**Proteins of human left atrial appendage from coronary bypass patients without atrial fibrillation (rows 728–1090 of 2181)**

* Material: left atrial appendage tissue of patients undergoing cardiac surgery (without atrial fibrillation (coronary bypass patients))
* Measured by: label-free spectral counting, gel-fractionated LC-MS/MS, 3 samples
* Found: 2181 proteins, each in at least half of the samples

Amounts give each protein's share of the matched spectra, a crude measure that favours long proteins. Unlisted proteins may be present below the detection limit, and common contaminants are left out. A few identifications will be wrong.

* NSFL1C, NSFL1 cofactor p47	170 ppm
* IVD, Isovaleryl-CoA dehydrogenase, mitochondrial	170 ppm
* DDX17, Probable ATP-dependent RNA helicase DDX17	170 ppm
* HSPB3, Heat shock protein beta-3	170 ppm
* SNX1, Sorting nexin-1	170 ppm
* NDUFA3, NADH dehydrogenase [ubiquinone] 1 alpha subcomplex subunit 3	170 ppm
* TUBB6, Tubulin beta-6 chain	170 ppm
* CMBL, Carboxymethylenebutenolidase homolog	170 ppm
* CAPZA1, F-actin-capping protein subunit alpha-1	170 ppm
* TOM1L2, TOM1-like protein 2	170 ppm
* TST, Thiosulfate sulfurtransferase	170 ppm
* REEP5, Receptor expression-enhancing protein 5	170 ppm
* GNAO1, Guanine nucleotide-binding protein G(o) subunit alpha	170 ppm
* ATAD1, Outer mitochondrial transmembrane helix translocase	170 ppm
* MYH13, Myosin-13	170 ppm
* CA2, Carbonic anhydrase 2	170 ppm
* PITRM1, Presequence protease, mitochondrial	170 ppm
* MCAM, Cell surface glycoprotein MUC18	170 ppm
* FKBP1A, Peptidyl-prolyl cis-trans isomerase FKBP1A	170 ppm
* RPLP2, Large ribosomal subunit protein P2	170 ppm
* DUSP3, Dual specificity protein phosphatase 3	170 ppm
* ATP6V1A, V-type proton ATPase catalytic subunit A	170 ppm
* GLOD4, Glyoxalase domain-containing protein 4	170 ppm
* RPS8, Small ribosomal subunit protein eS8	170 ppm
* MACROD1, ADP-ribose glycohydrolase MACROD1	170 ppm
* JPH2, Junctophilin-2	170 ppm
* PLIN3, Perilipin-3	170 ppm
* DYNC1I2, Cytoplasmic dynein 1 intermediate chain 2	170 ppm
* ARHGDIB, Rho GDP-dissociation inhibitor 2	170 ppm
* CD81, CD81 antigen	170 ppm
* CYB5R1, NADH-cytochrome b5 reductase 1	170 ppm
* METAP2, Methionine aminopeptidase 2	170 ppm
* PSMD12, 26S proteasome non-ATPase regulatory subunit 12	170 ppm
* VAMP2/VAMP1, Vesicle-associated membrane protein 2	170 ppm
* FTL, Ferritin light chain	170 ppm
* LASP1, LIM and SH3 domain protein 1	170 ppm
* ATP5F1D, ATP synthase F(1) complex subunit delta, mitochondrial	170 ppm
* COX6A1, Cytochrome c oxidase subunit 6A1, mitochondrial	170 ppm
* ATP1A1/ATP4A, Sodium/potassium-transporting ATPase subunit alpha-1	170 ppm
* PGLYRP2, N-acetylmuramoyl-L-alanine amidase	160 ppm
* POF1B, Protein POF1B	160 ppm
* PSMD1, 26S proteasome non-ATPase regulatory subunit 1	160 ppm
* SEC23A, Protein transport protein Sec23A	160 ppm
* PAK2/PAK3, Serine/threonine-protein kinase PAK 2	160 ppm
* ANXA3, Annexin A3	160 ppm
* PPP2R2A/PPP2R2C/PPP2R2B, Serine/threonine-protein phosphatase 2A 55 kDa regulatory subunit B alpha isoform	160 ppm
* PPP2R5A, Serine/threonine-protein phosphatase 2A 56 kDa regulatory subunit alpha isoform	160 ppm
* HSPA6/HSPA7, Heat shock 70 kDa protein 6	160 ppm
* ATP5MK, ATP synthase F(0) complex subunit k, mitochondrial	160 ppm
* TNNI1, Troponin I, slow skeletal muscle	160 ppm
* DARS2, Aspartate--tRNA ligase, mitochondrial	160 ppm
* SLIRP, SRA stem-loop-interacting RNA-binding protein, mitochondrial	160 ppm
* MTPN, Myotrophin	160 ppm
* GNB1/GNB3, Guanine nucleotide-binding protein G(I)/G(S)/G(T) subunit beta-1	160 ppm
* YWHAH, 14-3-3 protein eta	160 ppm
* FABP4, Fatty acid-binding protein, adipocyte	160 ppm
* RDH13, Retinol dehydrogenase 13	160 ppm
* KRT19, Keratin, type I cytoskeletal 19	160 ppm, detected in 2 of 3
* LRP1/LRP1B/LRP6/…, Prolow-density lipoprotein receptor-related protein 1	160 ppm
* C7/FAP, Complement component C7	160 ppm
* C4BPA, C4b-binding protein alpha chain	160 ppm
* TPM4, Tropomyosin alpha-4 chain	160 ppm
* AP2B1, AP-2 complex subunit beta	160 ppm
* APOD, Apolipoprotein D	160 ppm
* CFHR1, Complement factor H-related protein 1	160 ppm
* MSRB2, Methionine-R-sulfoxide reductase B2, mitochondrial	160 ppm
* PDP1, [Pyruvate dehydrogenase [acetyl-transferring]]-phosphatase 1, mitochondrial	160 ppm
* NDUFB11, NADH dehydrogenase [ubiquinone] 1 beta subcomplex subunit 11, mitochondrial	160 ppm
* TMED10, Transmembrane emp24 domain-containing protein 10	160 ppm
* TRDN, Triadin	160 ppm
* GLO1, Lactoylglutathione lyase	160 ppm
* HSD17B8, (3R)-3-hydroxyacyl-CoA dehydrogenase	160 ppm
* GPS1, COP9 signalosome complex subunit 1	160 ppm
* DNPEP, Aspartyl aminopeptidase	150 ppm
* YARS1, Tyrosine--tRNA ligase, cytoplasmic	150 ppm
* SERPINB1, Leukocyte elastase inhibitor	150 ppm
* S100A9, Protein S100-A9	150 ppm
* RPS3, Small ribosomal subunit protein uS3	150 ppm
* EML2/EML5/EML6, Echinoderm microtubule-associated protein-like 2	150 ppm
* NDUFS4, NADH dehydrogenase [ubiquinone] iron-sulfur protein 4, mitochondrial	150 ppm
* HNRNPM, Heterogeneous nuclear ribonucleoprotein M	150 ppm
* PSMA7/PSMA8, Proteasome subunit alpha type-7	150 ppm
* TUBB2A, Tubulin beta-2A chain	150 ppm
* RAB5C, Ras-related protein Rab-5C	150 ppm
* ATP5MF, ATP synthase F(0) complex subunit f, mitochondrial	150 ppm
* MAPRE1, Microtubule-associated protein RP/EB family member 1	150 ppm
* TOR1AIP1, Torsin-1A-interacting protein 1	150 ppm
* DHX9, ATP-dependent RNA helicase A	150 ppm
* HINT2, Adenosine 5'-monophosphoramidase HINT2	150 ppm
* SARS2, Serine--tRNA ligase, mitochondrial	150 ppm
* EIF3A, Eukaryotic translation initiation factor 3 subunit A	150 ppm
* ANKRD1, Ankyrin repeat domain-containing protein 1	150 ppm
* CLEC3B, Tetranectin	150 ppm
* CBR1, Carbonyl reductase [NADPH] 1	150 ppm
* G6PD, Glucose-6-phosphate 1-dehydrogenase	150 ppm
* CYB5A, Cytochrome b5	140 ppm
* RAB1B/RAB1C, Ras-related protein Rab-1B	140 ppm
* VAPB, Vesicle-associated membrane protein-associated protein B/C	140 ppm
* HNRNPC/HNRNPCL4/HNRNPCL1/…, Heterogeneous nuclear ribonucleoproteins C1/C2	140 ppm
* PURA, Transcriptional activator protein Pur-alpha	140 ppm
* PTGDS, Prostaglandin-H2 D-isomerase	140 ppm
* PDIA6, Protein disulfide-isomerase A6	140 ppm
* ACTR2, Actin-related protein 2	140 ppm
* PSMC4, 26S proteasome regulatory subunit 6B	140 ppm
* LMOD2, Leiomodin-2	140 ppm
* UBE2N/UBE2NL, Ubiquitin-conjugating enzyme E2 N	140 ppm
* NDUFA9, NADH dehydrogenase [ubiquinone] 1 alpha subcomplex subunit 9, mitochondrial	140 ppm
* CDC37, Hsp90 co-chaperone Cdc37	140 ppm
* ACTR3/ACTR3B/ACTR3C, Actin-related protein 3	140 ppm
* PTPN11, Tyrosine-protein phosphatase non-receptor type 11	140 ppm
* MTX2, Metaxin-2	140 ppm
* TSN, Translin	140 ppm
* OPLAH, 5-oxoprolinase	140 ppm
* FAM120A/FAM120A2P, Constitutive coactivator of PPAR-gamma-like protein 1	140 ppm
* SERPINF1, Pigment epithelium-derived factor	140 ppm
* AKR1C1/AKR1C4, Aldo-keto reductase family 1 member C1	140 ppm
* NPLOC4, Nuclear protein localization protein 4 homolog	140 ppm
* PSMB1, Proteasome subunit beta type-1	140 ppm
* EIF3C/EIF3CL, Eukaryotic translation initiation factor 3 subunit C	140 ppm
* RPS18, Small ribosomal subunit protein uS13	140 ppm
* TUBA8, Tubulin alpha-8 chain	140 ppm
* CTTN, Src substrate cortactin	140 ppm
* PSAP, Prosaposin	140 ppm
* DCTN2, Dynactin subunit 2	140 ppm
* NUCB1, Nucleobindin-1	140 ppm
* PACSIN2, Protein kinase C and casein kinase substrate in neurons protein 2	140 ppm
* TNPO1, Transportin-1	140 ppm
* KARS1, Lysine--tRNA ligase	140 ppm
* RPS14, Small ribosomal subunit protein uS11	140 ppm
* NDUFC2/NDUFC2-KCTD14, NADH dehydrogenase [ubiquinone] 1 subunit C2	140 ppm
* CORO1C, Coronin-1C	140 ppm
* ASMTL, Probable bifunctional dTTP/UTP pyrophosphatase/methyltransferase protein	140 ppm
* NDUFA4, Cytochrome c oxidase subunit NDUFA4	140 ppm
* RPL12, Large ribosomal subunit protein uL11	140 ppm
* UCHL3, Ubiquitin carboxyl-terminal hydrolase isozyme L3	140 ppm
* SCP2, Sterol carrier protein 2	140 ppm
* TBCA, Tubulin-specific chaperone A	140 ppm
* CFL2, Cofilin-2	140 ppm
* RAD23B, UV excision repair protein RAD23 homolog B	140 ppm
* IPO5, Importin-5	140 ppm
* ARCN1, Coatomer subunit delta	140 ppm
* CDS2, Phosphatidate cytidylyltransferase 2	140 ppm
* PSMB4, Proteasome subunit beta type-4	140 ppm
* FARSB, Phenylalanine--tRNA ligase beta subunit	140 ppm
* GSS, Glutathione synthetase	140 ppm
* SLC27A1, Long-chain fatty acid transport protein 1	140 ppm
* FASN, Fatty acid synthase	140 ppm
* TPSAB1/TPSB2/TPSD1, Tryptase alpha/beta-1	140 ppm
* SLC4A1, Band 3 anion transport protein	130 ppm, detected in 2 of 3
* CILP, Cartilage intermediate layer protein 1	130 ppm, detected in 2 of 3
* P0DOX2, Immunoglobulin alpha-2 heavy chain	130 ppm
* RHOG, Rho-related GTP-binding protein RhoG	130 ppm
* HP1BP3, Heterochromatin protein 1-binding protein 3	130 ppm
* SYNCRIP, Heterogeneous nuclear ribonucleoprotein Q	130 ppm
* PPP2CB/PPP2CA, Serine/threonine-protein phosphatase 2A catalytic subunit beta isoform	130 ppm
* RPS19, Small ribosomal subunit protein eS19	130 ppm
* UCHL1, Ubiquitin carboxyl-terminal hydrolase isozyme L1	130 ppm
* TXNDC5, Thioredoxin domain-containing protein 5	130 ppm
* EIF5, Eukaryotic translation initiation factor 5	130 ppm
* ACP1, Low molecular weight phosphotyrosine protein phosphatase	130 ppm
* LYZ, Lysozyme C	130 ppm
* CAPZA2, F-actin-capping protein subunit alpha-2	130 ppm
* ALDH1A2, Retinal dehydrogenase 2	130 ppm
* ERP44, Endoplasmic reticulum resident protein 44	130 ppm
* RPSA, Small ribosomal subunit protein uS2	130 ppm
* PPP1R13L, RelA-associated inhibitor	130 ppm
* FECH, Ferrochelatase, mitochondrial	130 ppm
* PANK4, 4'-phosphopantetheine phosphatase	130 ppm
* BCAP31, B-cell receptor-associated protein 31	130 ppm
* SUOX, Sulfite oxidase, mitochondrial	130 ppm
* CLIC4, Chloride intracellular channel protein 4	130 ppm
* HARS1, Histidine--tRNA ligase, cytoplasmic	130 ppm
* ACOT13, Acyl-coenzyme A thioesterase 13	130 ppm
* ASPN, Asporin	130 ppm
* AGT, Angiotensinogen	130 ppm
* C8B, Complement component C8 beta chain	130 ppm
* S100A8, Protein S100-A8	130 ppm
* ANG, Angiogenin	130 ppm
* LMNB1, Lamin-B1	130 ppm
* APPL1, DCC-interacting protein 13-alpha	130 ppm
* NIPSNAP3B, Protein NipSnap homolog 3B	130 ppm
* NOL3, Nucleolar protein 3	130 ppm
* S100A4, Protein S100-A4	130 ppm
* NDRG2, Protein NDRG2	130 ppm
* GLIPR2, Golgi-associated plant pathogenesis-related protein 1	130 ppm
* CTNNB1, Catenin beta-1	130 ppm
* RACK1, Small ribosomal subunit protein RACK1	130 ppm
* PITHD1, PITH domain-containing protein 1	130 ppm
* REXO2, Oligoribonuclease, mitochondrial	130 ppm
* ACTR1A, Alpha-centractin	130 ppm
* GRB2, Growth factor receptor-bound protein 2	130 ppm
* PSMC2, 26S proteasome regulatory subunit 7	130 ppm
* KLHL41, Kelch-like protein 41	130 ppm
* RPS12, Small ribosomal subunit protein eS12	130 ppm
* RALA, Ras-related protein Ral-A	130 ppm
* CPNE1, Copine-1	130 ppm
* RBMX/RBMXL2/RBMXL3, RNA-binding motif protein, X chromosome	130 ppm
* HIBCH, 3-hydroxyisobutyryl-CoA hydrolase, mitochondrial	130 ppm
* TRIOBP, TRIO and F-actin-binding protein	130 ppm
* BSG, Basigin	130 ppm
* GPT/GPT2, Alanine aminotransferase 1	130 ppm
* DNAJC11, DnaJ homolog subfamily C member 11	130 ppm
* C6, Complement component C6	120 ppm
* RNPEP, Aminopeptidase B	120 ppm
* TPT1/TPT1P8, Translationally-controlled tumor protein	120 ppm
* DPP7, Dipeptidyl peptidase 2	120 ppm
* COPS2, COP9 signalosome complex subunit 2	120 ppm
* HLA-A, HLA class I histocompatibility antigen, A alpha chain	120 ppm
* PARVA, Alpha-parvin	120 ppm
* NAP1L1, Nucleosome assembly protein 1-like 1	120 ppm
* ILVBL, 2-hydroxyacyl-CoA lyase 2	120 ppm
* ABHD14B, Putative protein-lysine deacylase ABHD14B	120 ppm
* PPP1CA, Serine/threonine-protein phosphatase PP1-alpha catalytic subunit	120 ppm
* RPL10A, Large ribosomal subunit protein uL1	120 ppm
* IMPA1, Inositol monophosphatase 1	120 ppm
* SRI, Sorcin	120 ppm
* H2AC6/H2AC25/H2AC4/…, Histone H2A type 1-C	120 ppm
* COQ7, NADPH-dependent 3-demethoxyubiquinone 3-hydroxylase, mitochondrial	120 ppm
* RPS13, Small ribosomal subunit protein uS15	120 ppm
* GRPEL1, GrpE protein homolog 1, mitochondrial	120 ppm
* PLGRKT, Plasminogen receptor (KT)	120 ppm
* PPP1R12C, Protein phosphatase 1 regulatory subunit 12C	120 ppm
* APEH, Acylamino-acid-releasing enzyme	120 ppm
* AP2A1, AP-2 complex subunit alpha-1	120 ppm
* STOML2, Stomatin-like protein 2, mitochondrial	120 ppm
* TPPP3, Tubulin polymerization-promoting protein family member 3	120 ppm
* MSRA, Mitochondrial peptide methionine sulfoxide reductase	120 ppm
* ISOC1, Isochorismatase domain-containing protein 1	120 ppm
* UTRN, Utrophin	120 ppm
* HIGD1A/HIGD1C, HIG1 domain family member 1A, mitochondrial	120 ppm
* RPS11, Small ribosomal subunit protein uS17	120 ppm
* SSPN, Sarcospan	120 ppm
* CMA1, Chymase	120 ppm
* GSTT1, Glutathione S-transferase theta-1	120 ppm, detected in 2 of 3
* SERPINA4, Kallistatin	120 ppm
* RBP4, Retinol-binding protein 4	120 ppm
* PMPCA, Mitochondrial-processing peptidase subunit alpha	110 ppm
* PGRMC1, Membrane-associated progesterone receptor component 1	110 ppm
* ATP6V1B2/ATP6V1B1, V-type proton ATPase subunit B, brain isoform	110 ppm
* ARPC5, Actin-related protein 2/3 complex subunit 5	110 ppm
* SPR, Sepiapterin reductase	110 ppm
* PSMB5, Proteasome subunit beta type-5	110 ppm
* TMED9, Transmembrane emp24 domain-containing protein 9	110 ppm
* CROCC, Rootletin	110 ppm
* GAA, Lysosomal alpha-glucosidase	110 ppm
* ADD3, Gamma-adducin	110 ppm
* KHSRP, Far upstream element-binding protein 2	110 ppm
* COQ6, Ubiquinone biosynthesis monooxygenase COQ6, mitochondrial	110 ppm
* ARL6IP5, PRA1 family protein 3	110 ppm
* MMAB, Corrinoid adenosyltransferase MMAB	110 ppm
* KHDRBS1/KHDRBS2, KH domain-containing, RNA-binding, signal transduction-associated protein 1	110 ppm
* WFS1, Wolframin	110 ppm
* SEPTIN10, Septin-10	110 ppm
* CDV3, Protein CDV3 homolog	110 ppm
* YBX3, Y-box-binding protein 3	110 ppm
* PLP2, Proteolipid protein 2	110 ppm
* PSMD11, 26S proteasome non-ATPase regulatory subunit 11	110 ppm
* SEPTIN9, Septin-9	110 ppm
* PHGDH, D-3-phosphoglycerate dehydrogenase	110 ppm
* ISOC2, Isochorismatase domain-containing protein 2	110 ppm
* COPB1, Coatomer subunit beta	110 ppm
* BDH1, D-beta-hydroxybutyrate dehydrogenase, mitochondrial	110 ppm
* CPA3, Mast cell carboxypeptidase A	110 ppm
* MYOT, Myotilin	110 ppm
* OLFML3, Olfactomedin-like protein 3	110 ppm
* ENO2, Gamma-enolase	110 ppm
* CFD, Complement factor D	110 ppm
* CMYA5, Cardiomyopathy-associated protein 5	110 ppm
* C2, Complement C2	110 ppm
* ERH, Enhancer of rudimentary homolog	110 ppm
* ASPH, Aspartyl/asparaginyl beta-hydroxylase	110 ppm
* NDUFA6, NADH dehydrogenase [ubiquinone] 1 alpha subcomplex subunit 6	110 ppm
* PSMA5, Proteasome subunit alpha type-5	110 ppm
* CD59, CD59 glycoprotein	110 ppm
* FUS, RNA-binding protein FUS	110 ppm
* TUBA4A, Tubulin alpha-4A chain	110 ppm
* RAB18, Ras-related protein Rab-18	110 ppm
* PIN1/PIN1P1, Peptidyl-prolyl cis-trans isomerase NIMA-interacting 1	110 ppm
* SGCG, Gamma-sarcoglycan	110 ppm
* ADIPOQ, Adiponectin	110 ppm
* SCCPDH, Saccharopine dehydrogenase-like oxidoreductase	110 ppm
* C16orf96, Uncharacterized protein C16orf96	110 ppm
* TOMM22, Mitochondrial import receptor subunit TOM22 homolog	110 ppm
* SAR1A, Small COPII coat GTPase SAR1A	110 ppm
* QARS1, Glutamine--tRNA ligase	110 ppm
* RPL17, Large ribosomal subunit protein uL22	110 ppm
* PPIL1, Peptidyl-prolyl cis-trans isomerase-like 1	110 ppm
* PNPT1, Polyribonucleotide nucleotidyltransferase 1, mitochondrial	110 ppm
* DYNC1LI1, Cytoplasmic dynein 1 light intermediate chain 1	110 ppm
* TPD52L2, Tumor protein D54	110 ppm
* EIF4G1/C7orf57, Eukaryotic translation initiation factor 4 gamma 1	110 ppm
* ABCE1, ATP-binding cassette sub-family E member 1	110 ppm
* SARS1, Serine--tRNA ligase, cytoplasmic	110 ppm
* RPN2, Dolichyl-diphosphooligosaccharide--protein glycosyltransferase subunit 2	110 ppm
* GPD2, Glycerol-3-phosphate dehydrogenase, mitochondrial	110 ppm
* MLYCD/CFAP58, Malonyl-CoA decarboxylase, mitochondrial	100 ppm
* KRT18, Keratin, type I cytoskeletal 18	100 ppm
* C8A, Complement component C8 alpha chain	100 ppm
* AEBP1, Adipocyte enhancer-binding protein 1	100 ppm
* PSME1, Proteasome activator complex subunit 1	100 ppm
* IGKV3-20, Immunoglobulin kappa variable 3-20	100 ppm
* SERPIND1, Heparin cofactor 2	100 ppm
* GNAS/GNAL, Guanine nucleotide-binding protein G(s) subunit alpha isoforms short	100 ppm
* PTGIS, Prostacyclin synthase	100 ppm
* PERM1, PGC-1 and ERR-induced regulator in muscle protein 1	100 ppm
* SNX2, Sorting nexin-2	100 ppm
* NDRG1, Protein NDRG1	100 ppm
* TIMM13, Mitochondrial import inner membrane translocase subunit Tim13	100 ppm
* UGGT1/UGGT2, UDP-glucose:glycoprotein glucosyltransferase 1	100 ppm
* PRKG1, cGMP-dependent protein kinase 1	100 ppm
* PDCD6, Programmed cell death protein 6	100 ppm
* TXLNB, Beta-taxilin	100 ppm
* COQ3, Ubiquinone biosynthesis O-methyltransferase, mitochondrial	100 ppm
* SERPINH1, Serpin H1	100 ppm
* EMD, Emerin	100 ppm
* CORO1B, Coronin-1B	100 ppm
* RMDN1, Regulator of microtubule dynamics protein 1	100 ppm
* RPS16, Small ribosomal subunit protein uS9	100 ppm
* PSMA2, Proteasome subunit alpha type-2	100 ppm
* HDLBP, Vigilin	100 ppm
* LYPLAL1, Lysophospholipase-like protein 1	100 ppm
* OLA1, Obg-like ATPase 1	100 ppm
* SMIM20, Small integral membrane protein 20	100 ppm
* RPL38, Large ribosomal subunit protein eL38	100 ppm
* MLEC, Malectin	100 ppm
* CBR4, 3-oxoacyl-[acyl-carrier-protein] reductase	100 ppm
* PTCD3, Small ribosomal subunit protein mS39	100 ppm
* ACADS, Short-chain specific acyl-CoA dehydrogenase, mitochondrial	100 ppm
* PALM2AKAP2, PALM2-AKAP2 fusion protein	100 ppm
* ALDH3A2/ALDH3B2/ALDH3B1/…, Aldehyde dehydrogenase family 3 member A2	97 ppm
* EIF2S3/EIF2S3B, Eukaryotic translation initiation factor 2 subunit 3	97 ppm
* PFKL, ATP-dependent 6-phosphofructokinase, liver type	97 ppm
* UGDH, UDP-glucose 6-dehydrogenase	97 ppm
* PDCD5, Programmed cell death protein 5	97 ppm
* S100A13, Protein S100-A13	97 ppm
* RPL27, Large ribosomal subunit protein eL27	97 ppm
* TXNRD2, Thioredoxin reductase 2, mitochondrial	97 ppm
* PMPCB, Mitochondrial-processing peptidase subunit beta	97 ppm
* NUMA1, Nuclear mitotic apparatus protein 1	96 ppm
* VPS35, Vacuolar protein sorting-associated protein 35	96 ppm
* LTF, Lactotransferrin	96 ppm
* DYNC1LI2, Cytoplasmic dynein 1 light intermediate chain 2	96 ppm
* APRT, Adenine phosphoribosyltransferase	96 ppm
* HSP90AB2P, Putative heat shock protein HSP 90-beta 2	96 ppm
* COASY, Bifunctional coenzyme A synthase	96 ppm
* MRC2, C-type mannose receptor 2	96 ppm
* PMVK, Phosphomevalonate kinase	96 ppm
* ARPC3, Actin-related protein 2/3 complex subunit 3	96 ppm
* RSU1, Ras suppressor protein 1	96 ppm
* CAPNS1/CAPNS2, Calpain small subunit 1	96 ppm
* TMX3, Protein disulfide-isomerase TMX3	96 ppm
* FKBP2, Peptidyl-prolyl cis-trans isomerase FKBP2	96 ppm
* ABHD10, Palmitoyl-protein thioesterase ABHD10, mitochondrial	96 ppm
* BDH2, Dehydrogenase/reductase SDR family member 6	96 ppm
* ABHD11, sn-1-specific diacylglycerol lipase ABHD11	96 ppm
* PDAP1, 28 kDa heat- and acid-stable phosphoprotein	96 ppm
* ELOB, Elongin-B	96 ppm
* SLC25A13, Electrogenic aspartate/glutamate antiporter SLC25A13, mitochondrial	96 ppm
* PSMC6, 26S proteasome regulatory subunit 10B	96 ppm
* PRPH, Peripherin	96 ppm
* MSRB3, Methionine-R-sulfoxide reductase B3	96 ppm
* FKBP4, Peptidyl-prolyl cis-trans isomerase FKBP4	96 ppm
* DNAJA3, DnaJ homolog subfamily A member 3, mitochondrial	96 ppm